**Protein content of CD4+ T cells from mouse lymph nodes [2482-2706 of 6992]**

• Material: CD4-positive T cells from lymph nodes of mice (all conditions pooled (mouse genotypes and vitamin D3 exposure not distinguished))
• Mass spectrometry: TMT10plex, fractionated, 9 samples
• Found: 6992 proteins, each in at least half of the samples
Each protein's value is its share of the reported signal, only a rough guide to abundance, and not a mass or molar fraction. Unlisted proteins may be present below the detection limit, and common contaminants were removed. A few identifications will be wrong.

2482. Cggbp1, CGG triplet repeat-binding protein 1; 100 ppm
2483. Coa7, Cytochrome c oxidase assembly factor 7; 100 ppm
2484. Traf6, TNF receptor-associated factor 6; 100 ppm
2485. Smarcad1, SWI/SNF-related matrix-associated actin-dependent regulator of chromatin subfamily A containing DEAD/H box 1; 100 ppm
2486. Tmx1, Thioredoxin-related transmembrane protein 1; 100 ppm
2487. Khdc4, KH homology domain-containing protein 4; 100 ppm
2488. Kif20b, Kinesin-like protein KIF20B; 100 ppm
2489. Ndufs3, NADH dehydrogenase [ubiquinone] iron-sulfur protein 3, mitochondrial; 100 ppm
2490. Ubxn7, UBX domain-containing protein 7; 100 ppm
2491. Nudcd2, NudC domain-containing protein 2; 100 ppm
2492. Pin4, Peptidyl-prolyl cis-trans isomerase NIMA-interacting 4; 100 ppm
2493. Wdr74, WD repeat-containing protein 74; 100 ppm
2494. Triobp, TRIO and F-actin-binding protein; 100 ppm
2495. Ssbp1, Single-stranded DNA-binding protein, mitochondrial; 100 ppm
2496. Senp1, Sentrin-specific protease 1; 100 ppm
2497. Rcor1, REST corepressor 1; 100 ppm
2498. Cybc1, Cytochrome b-245 chaperone 1; 100 ppm
2499. Lcmt1, Leucine carboxyl methyltransferase 1; 100 ppm
2500. Tra2a, Transformer-2 protein homolog alpha; 100 ppm
2501. Papss1, Bifunctional 3'-phosphoadenosine 5'-phosphosulfate synthase 1; 100 ppm
2502. Enoph1, Enolase-phosphatase E1; 100 ppm
2503. Nop10, H/ACA ribonucleoprotein complex subunit 3; 100 ppm
2504. Anapc4, Anaphase-promoting complex subunit 4; 100 ppm
2505. Mrpl47, Large ribosomal subunit protein uL29m; 100 ppm
2506. Cnot9, CCR4-NOT transcription complex subunit 9; 100 ppm
2507. Rac2, Ras-related C3 botulinum toxin substrate 2; 100 ppm
2508. Trip11, Thyroid hormone receptor interactor 11; 100 ppm
2509. Irf2bp2, Interferon regulatory factor 2-binding protein 2; 100 ppm
2510. Rnaseh2b, Ribonuclease H2 subunit B; 100 ppm
2511. Sap30, Histone deacetylase complex subunit SAP30; 100 ppm
2512. Fgfr1op2, FGFR1 oncogene partner 2 homolog; 100 ppm
2513. Parvg, Gamma-parvin; 100 ppm
2514. Dnajc21, DnaJ homolog subfamily C member 21; 100 ppm
2515. Qki, KH domain-containing RNA-binding protein QKI; 100 ppm
2516. Ctdspl2, CTD small phosphatase-like protein 2; 100 ppm
2517. Acadsb, Short/branched chain specific acyl-CoA dehydrogenase, mitochondrial; 99 ppm
2518. Toe1, Target of EGR1 protein 1; 99 ppm
2519. Vta1, Vacuolar protein sorting-associated protein VTA1 homolog; 99 ppm
2520. Ric8a, Chaperone Ric-8A; 99 ppm
2521. Icam1, Intercellular adhesion molecule 1; 99 ppm
2522. Mcu, Calcium uniporter protein, mitochondrial; 99 ppm
2523. Cbfb, Core-binding factor subunit beta; 99 ppm
2524. Cox7a2, Cytochrome c oxidase subunit 7A2, mitochondrial; 99 ppm
2525. Cep350, Centrosome-associated protein 350; 99 ppm
2526. Echdc1, Ethylmalonyl-CoA decarboxylase; 99 ppm
2527. Mrpl45, Large ribosomal subunit protein mL45; 99 ppm
2528. Ints2, Integrator complex subunit 2; 99 ppm
2529. Dcun1d1, DCN1-like protein 1; 99 ppm
2530. Mtif2, Translation initiation factor IF-2, mitochondrial; 99 ppm
2531. Pdlim2, PDZ and LIM domain protein 2; 99 ppm
2532. Ndufs7, NADH dehydrogenase [ubiquinone] iron-sulfur protein 7, mitochondrial; 99 ppm
2533. Znf281, Zinc finger protein 281; 99 ppm
2534. Snrpc, U1 small nuclear ribonucleoprotein C; 99 ppm
2535. Fscn1, Fascin; 99 ppm
2536. Jpt2, Jupiter microtubule associated homolog 2; 99 ppm
2537. Csnk1g3, Casein kinase I isoform gamma-3; 99 ppm
2538. Txndc12, Thioredoxin domain-containing protein 12; 98 ppm
2539. Uqcrq, Cytochrome b-c1 complex subunit 8; 98 ppm
2540. Rela, Transcription factor p65; 98 ppm
2541. Imp3, U3 small nucleolar ribonucleoprotein protein IMP3; 98 ppm
2542. Mrpl58, Large ribosomal subunit protein mL62; 98 ppm
2543. Gaa, Lysosomal alpha-glucosidase; 98 ppm
2544. Nae1, NEDD8-activating enzyme E1 regulatory subunit; 98 ppm
2545. Suv39h1, Histone-lysine N-methyltransferase SUV39H1; 98 ppm
2546. Exoc5, Exocyst complex component 5; 98 ppm
2547. Acsf3, Malonate--CoA ligase ACSF3, mitochondrial; 98 ppm
2548. Mecr, Enoyl-[acyl-carrier-protein] reductase, mitochondrial; 98 ppm
2549. Dpf2, Zinc finger protein ubi-d4; 98 ppm
2550. RtcA, RNA 3'-terminal phosphate cyclase; 98 ppm
2551. Casc3, Protein CASC3; 98 ppm
2552. Stat5b, Signal transducer and activator of transcription 5B; 97 ppm
2553. Aldh16a1, Aldehyde dehydrogenase family 16 member A1; 97 ppm
2554. Qrich1, Transcriptional regulator QRICH1; 97 ppm
2555. Ubfd1, Ubiquitin domain-containing protein UBFD1; 97 ppm
2556. Exosc5, Exosome complex component RRP46; 97 ppm
2557. Grwd1, Glutamate-rich WD repeat-containing protein 1; 97 ppm
2558. Aurkb, Aurora kinase B; 97 ppm
2559. Sh3glb1, Endophilin-B1; 97 ppm
2560. Man1a1, Mannosyl-oligosaccharide 1,2-alpha-mannosidase IA; 97 ppm
2561. Mtpap, Poly(A) RNA polymerase, mitochondrial; 97 ppm
2562. Gabpb2, GA-binding protein subunit beta-2; 97 ppm
2563. Nip7, 60S ribosome subunit biogenesis protein NIP7 homolog; 97 ppm
2564. Cd44, CD44 antigen; 97 ppm
2565. Dnpep, Aspartyl aminopeptidase; 97 ppm
2566. Tbx21, T-box transcription factor TBX21; 97 ppm
2567. Cd200, OX-2 membrane glycoprotein; 97 ppm
2568. Dctn4, Dynactin subunit 4; 97 ppm
2569. Psme4, Proteasome activator complex subunit 4; 97 ppm
2570. Pdpk1, 3-phosphoinositide-dependent protein kinase 1; 97 ppm
2571. Fundc2, FUN14 domain-containing protein 2; 96 ppm
2572. Tnip1, TNFAIP3-interacting protein 1; 96 ppm
2573. Nudt3, Diphosphoinositol polyphosphate phosphohydrolase 1; 96 ppm
2574. Nfx1, Transcriptional repressor NF-X1; 96 ppm
2575. Cenpv, Centromere protein V; 96 ppm
2576. Kat7, Histone acetyltransferase KAT7; 96 ppm
2577. Ergic3, Endoplasmic reticulum-Golgi intermediate compartment protein 3; 96 ppm
2578. Ndufa8, NADH dehydrogenase [ubiquinone] 1 alpha subcomplex subunit 8; 96 ppm
2579. Fhl3, Four and a half LIM domains protein 3; 96 ppm
2580. Ncoa3, Nuclear receptor coactivator 3; 96 ppm
2581. Pfdn1, Prefoldin subunit 1; 96 ppm
2582. Cwc15, Spliceosome-associated protein CWC15 homolog; 96 ppm
2583. Clpb, Mitochondrial disaggregase; 96 ppm
2584. Isg20l2, Interferon-stimulated 20 kDa exonuclease-like 2; 96 ppm
2585. Mrpl39, Large ribosomal subunit protein mL39; 96 ppm
2586. Cdk5rap2, CDK5 regulatory subunit-associated protein 2; 96 ppm
2587. Prps2, Ribose-phosphate pyrophosphokinase 2; 96 ppm
2588. Mrpl2, Large ribosomal subunit protein uL2m; 96 ppm
2589. Tmem30a, Cell cycle control protein 50A; 96 ppm
2590. Ccnk, Cyclin-K; 96 ppm
2591. Ndufa12, NADH dehydrogenase [ubiquinone] 1 alpha subcomplex subunit 12; 96 ppm
2592. Rab1b, Ras-related protein Rab-1B; 96 ppm
2593. Fyn, Tyrosine-protein kinase Fyn; 96 ppm
2594. Tcirg1, V-type proton ATPase subunit a; 96 ppm
2595. Rbm12b1, RNA-binding protein 12B-A; 96 ppm
2596. Anapc2, Anaphase-promoting complex subunit 2; 96 ppm
2597. Man2b1, Lysosomal alpha-mannosidase; 96 ppm
2598. Stk17b, Serine/threonine-protein kinase 17B; 95 ppm
2599. Scaf1, Splicing factor, arginine/serine-rich 19; 95 ppm
2600. Marcks, Myristoylated alanine-rich C-kinase substrate; 95 ppm
2601. Itpr3, Inositol 1,4,5-trisphosphate-gated calcium channel ITPR3; 95 ppm
2602. Ctdp1, RNA polymerase II subunit A C-terminal domain phosphatase; 95 ppm
2603. Arhgef7, Rho guanine nucleotide exchange factor 7; 95 ppm
2604. Gne, Bifunctional UDP-N-acetylglucosamine 2-epimerase/N-acetylmannosamine kinase; 95 ppm
2605. Cand2, Cullin-associated NEDD8-dissociated protein 2; 95 ppm
2606. Atp5mf, ATP synthase F(0) complex subunit f, mitochondrial; 95 ppm
2607. Cmss1, Protein CMSS1; 95 ppm
2608. Rassf1, Ras association domain-containing protein 1; 95 ppm
2609. Prmt3, Protein arginine N-methyltransferase 3; 95 ppm
2610. Gmfb, Glia maturation factor beta; 95 ppm
2611. Mat2b, Methionine adenosyltransferase 2 subunit beta; 95 ppm
2612. Pycr3, Pyrroline-5-carboxylate reductase 3; 95 ppm
2613. Usp38, Ubiquitin carboxyl-terminal hydrolase 38; 95 ppm
2614. Psmd9, 26S proteasome non-ATPase regulatory subunit 9; 94 ppm
2615. Ppp4r3b, Serine/threonine-protein phosphatase 4 regulatory subunit 3B; 94 ppm
2616. Usp19, Ubiquitin carboxyl-terminal hydrolase 19; 94 ppm
2617. Nipsnap2, Protein NipSnap homolog 2; 94 ppm
2618. Arhgap9, Rho GTPase activating protein 9; 94 ppm
2619. Dok2, Docking protein 2; 94 ppm
2620. Rbm34, RNA-binding protein 34; 94 ppm
2621. Sh3glb2, Endophilin-B2; 94 ppm
2622. Pold2, DNA polymerase delta subunit 2; 94 ppm
2623. Carmil2, Capping protein, Arp2/3 and myosin-I linker protein 2; 94 ppm
2624. Noa1, Nitric oxide-associated protein 1; 94 ppm
2625. Ndufaf2, NADH dehydrogenase [ubiquinone] 1 alpha subcomplex assembly factor 2; 94 ppm
2626. Abcd3, ATP-binding cassette sub-family D member 3; 94 ppm
2627. Slamf1, Signaling lymphocytic activation molecule; 94 ppm
2628. Gnb1, Guanine nucleotide-binding protein G(I)/G(S)/G(T) subunit beta-1; 94 ppm
2629. Npepl1, Probable aminopeptidase NPEPL1; 94 ppm
2630. Pik3c3, Phosphatidylinositol 3-kinase catalytic subunit type 3; 94 ppm
2631. Rab8b, Ras-related protein Rab-8B; 93 ppm
2632. H2-K1, H-2 class I histocompatibility antigen, K-B alpha chain; 93 ppm
2633. Vamp8, Vesicle-associated membrane protein 8; 93 ppm
2634. Eci2, Enoyl-CoA delta isomerase 2; 93 ppm
2635. Rsrc2, Arginine/serine-rich coiled-coil protein 2; 93 ppm
2636. Cnot6l, CCR4-NOT transcription complex subunit 6-like; 93 ppm
2637. Chlsn, Cholesin; 93 ppm
2638. Nhp2, H/ACA ribonucleoprotein complex subunit 2; 93 ppm
2639. Foxo1, Forkhead box protein O1; 93 ppm
2640. Ppp4r2, Serine/threonine-protein phosphatase 4 regulatory subunit 2; 93 ppm
2641. Eif2b2, Translation initiation factor eIF2B subunit beta; 93 ppm
2642. Lypla1, Acyl-protein thioesterase 1; 93 ppm
2643. Ptp4a2, Protein tyrosine phosphatase type IVA 2; 93 ppm
2644. Nbas, Neuroblastoma amplified sequence; 93 ppm
2645. Ipo11, Importin-11; 93 ppm
2646. Ctss, Cathepsin S; 93 ppm
2647. Hook3, Protein Hook homolog 3; 93 ppm
2648. Emc2, ER membrane protein complex subunit 2; 93 ppm
2649. Wdr70, WD repeat-containing protein 70; 92 ppm
2650. Mettl13, eEF1A lysine and N-terminal methyltransferase; 92 ppm
2651. Ufd1, Ubiquitin recognition factor in ER-associated degradation protein 1; 92 ppm
2652. Tnfaip8, Tumor necrosis factor alpha-induced protein 8; 92 ppm
2653. Atp6v0d1, V-type proton ATPase subunit d 1; 92 ppm
2654. Cdk5rap3, CDK5 regulatory subunit-associated protein 3; 92 ppm
2655. Aatf, Protein AATF; 92 ppm
2656. Erc1, ELKS/Rab6-interacting/CAST family member 1; 92 ppm
2657. Exosc2, Exosome complex component RRP4; 92 ppm
2658. Arrb2, Beta-arrestin-2; 92 ppm
2659. Ndufa7, NADH dehydrogenase [ubiquinone] 1 alpha subcomplex subunit 7; 92 ppm
2660. Setd3, Actin-histidine N-methyltransferase; 92 ppm
2661. Tpd52, Tumor protein D52; 92 ppm
2662. Cd48, CD48 antigen; 92 ppm
2663. Uba7, Ubiquitin-like modifier-activating enzyme 7; 92 ppm
2664. Glb1, Beta-galactosidase; 91 ppm
2665. Rps6ka1, Ribosomal protein S6 kinase alpha-1; 91 ppm
2666. Ndrg1, Protein NDRG1; 91 ppm
2667. Zmynd8, Zinc finger, MYND-type containing 8; 91 ppm
2668. Ntan1, Protein N-terminal asparagine amidohydrolase; 91 ppm
2669. Rsbn1, Lysine-specific demethylase 9; 91 ppm
2670. Dffa, DNA fragmentation factor subunit alpha; 91 ppm
2671. Dync1i2, Cytoplasmic dynein 1 intermediate chain 2; 91 ppm
2672. Dnaja3, DnaJ homolog subfamily A member 3, mitochondrial; 91 ppm
2673. Exosc1, Exosome complex component CSL4; 91 ppm
2674. Eif1ax, Eukaryotic translation initiation factor 1A, X-chromosomal; 91 ppm
2675. Aldh3a2, Aldehyde dehydrogenase family 3 member A2; 91 ppm
2676. Nelfe, Negative elongation factor E; 91 ppm
2677. Ythdf3, YTH domain-containing family protein 3; 91 ppm
2678. Ncln, BOS complex subunit NCLN; 91 ppm
2679. Inf2, Inverted formin-2; 91 ppm
2680. Tjp2, Tight junction protein 2; 91 ppm
2681. Nipsnap1, Protein NipSnap homolog 1; 91 ppm
2682. Prkrip1, PRKR-interacting protein 1; 91 ppm
2683. Acat2, Acetyl-CoA acetyltransferase, cytosolic; 91 ppm
2684. Kalrn, Kalirin; 91 ppm
2685. Sbf1, Myotubularin-related protein 5; 91 ppm
2686. Crot, Peroxisomal carnitine O-octanoyltransferase; 91 ppm
2687. Psmb10, Proteasome subunit beta type-10; 90 ppm
2688. Cyld, Ubiquitin carboxyl-terminal hydrolase CYLD; 90 ppm
2689. Kmt2d, Histone-lysine N-methyltransferase 2D; 90 ppm
2690. Ppm1f, Protein phosphatase 1F; 90 ppm
2691. Patl1, Protein PAT1 homolog 1; 90 ppm
2692. Traf3ip3, TRAF3-interacting JNK-activating modulator; 90 ppm
2693. Chtf18, Chromosome transmission fidelity protein 18 homolog; 90 ppm
2694. Mbd2, Methyl-CpG-binding domain protein 2; 90 ppm
2695. Ptpn23, Tyrosine-protein phosphatase non-receptor type 23; 90 ppm
2696. Dennd2d, DENN domain-containing protein 2D; 90 ppm
2697. Mrps10, Small ribosomal subunit protein uS10m; 90 ppm
2698. Gyg1, Glycogenin-1; 90 ppm
2699. Stat2, Signal transducer and activator of transcription 2; 90 ppm
2700. Aarsd1, Alanyl-tRNA editing protein Aarsd1; 90 ppm
2701. Pgrmc1, Membrane-associated progesterone receptor component 1; 90 ppm
2702. Mrps35, Small ribosomal subunit protein mS35; 90 ppm
2703. Asap1, Arf-GAP with SH3 domain, ANK repeat and PH domain-containing protein 1; 90 ppm
2704. Rpusd2, Pseudouridylate synthase RPUSD2; 90 ppm
2705. Rgs3, Regulator of G-protein signaling 3; 90 ppm
2706. Faah, Fatty-acid amide hydrolase 1; 90 ppm